Effect of CSF1-Fc on liver metabolites in 24 h fasted male C57BL/6J mice

Male C57BL/6J mice received four daily injections of CSF1-Fc, a long-acting form of the macrophage growth factor colony stimulating factor 1, or saline. They were fasted for 24 h before their livers were collected for targeted GC-MS metabolomics. Fasting shifts the liver towards glycogen breakdown, gluconeogenesis and ketone body production.

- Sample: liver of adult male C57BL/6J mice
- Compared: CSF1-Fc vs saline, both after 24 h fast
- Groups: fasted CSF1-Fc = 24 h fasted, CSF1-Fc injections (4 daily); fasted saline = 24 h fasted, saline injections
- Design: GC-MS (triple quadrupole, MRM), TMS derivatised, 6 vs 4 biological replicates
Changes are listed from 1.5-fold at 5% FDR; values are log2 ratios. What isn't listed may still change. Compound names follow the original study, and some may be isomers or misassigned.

Of 158 compounds compared, 17 were higher and 17 lower in “fasted CSF1-Fc” than in “fasted saline”.

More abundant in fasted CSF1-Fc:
- Putrescine | +5.2, 6/6 agree
- N-Acetylaspartic acid | +4.2, 6/6 agree
- Phosphoethanolamine | +2.9, 6/6 agree
- Creatinine | +1.3, 6/6 agree
- Dihydrouracil | +1.2, 6/6 agree
- 1-Hexadecanol | +1.0, 6/6 agree
- Cytosine | +1.0, 6/6 agree
- Glutathione | +0.9, 6/6 agree
- Arabitol | +0.8, 6/6 agree
- Cholesterol | +0.8, 6/6 agree
- Citric acid | +0.8, 6/6 agree
- Methionine | +0.8, 6/6 agree
- 2-Hydroxyglutaric acid | +0.8, 6/6 agree
- Aspartic acid | +0.8, 6/6 agree
- Oxalic acid | +0.7, 6/6 agree
- 3-Aminoglutaric acid | +0.7, 6/6 agree
- Mesaconic acid | +0.7, 6/6 agree

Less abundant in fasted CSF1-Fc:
- Ribitol | -2.8, 6/6 agree
- Sedoheptulose | -2.0, 6/6 agree
- Xanthosine | -1.5, 6/6 agree
- Guanosine | -1.4, 6/6 agree
- Glucono-1,4-lactone | -1.3, 6/6 agree
- Galacturonic acid | -1.2, 6/6 agree
- Sorbitol | -1.2, 6/6 agree
- 3-Methyladipic acid | -1.1, 6/6 agree
- Inosine | -1.1, 6/6 agree
- Nicotinic acid | -1.0, 6/6 agree
- Pantothenic acid | -0.9, 6/6 agree
- N-Butyrylglycine | -0.7, 6/6 agree
- Acetylglycine | -0.7, 6/6 agree
- Glutaric acid | -0.7, 6/6 agree
- Lysine | -0.7, 6/6 agree
- Ribose | -0.6, 6/6 agree
- Tyramine | -0.6, 6/6 agree

Putrescine rises 36.5-fold and N-acetylaspartic acid 17.9-fold, with phosphoethanolamine, creatinine and glutathione also higher. Several sugar alcohols, pentose-phosphate-linked sugars and nucleosides are lower, led by ribitol (7.1-fold) and sedoheptulose (4.0-fold). Expansion of liver macrophages under CSF1-Fc may contribute to these differences by changing the tissue's cell composition.